SFXN3, Sideroflexin-3 in Bos taurus

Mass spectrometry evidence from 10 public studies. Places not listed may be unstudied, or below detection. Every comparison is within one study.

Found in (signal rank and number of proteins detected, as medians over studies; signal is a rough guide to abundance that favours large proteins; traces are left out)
* myoblasts — no. 1200 of 4800 (1 study)
* anterior pituitary — no. 1700 of 3800 (1 study)
* 4-6 cell embryo — no. 1100 of 1600 (1 study)
* embryo — no. 1200 of 1700 (1 study)
* arcuate nucleus — no. 2200 of 4300 (1 study)
* sperm — no. 1700 of 2500 (1 study)
* rumen epithelium — no. 1900 of 3000 (1 study)
* MDBK cells — no. 2100 of 3100 (1 study)
* MDBK cells (Bos taurus with Caprine alphaherpesvirus 1) — no. 2100 of 3100 (1 study)
* granulosa cells — no. 2800 of 4100 (1 study)

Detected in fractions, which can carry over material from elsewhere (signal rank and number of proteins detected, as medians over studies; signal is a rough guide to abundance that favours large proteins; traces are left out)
* rod outer segments, membranes — no. 380 of 2900 (1 study)

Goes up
* conventional differentiation medium vs undifferentiated myoblasts in myoblast medium — primary bovine myoblast lines derived from skeletal muscle and expanded in culture — 2.1x (n=2)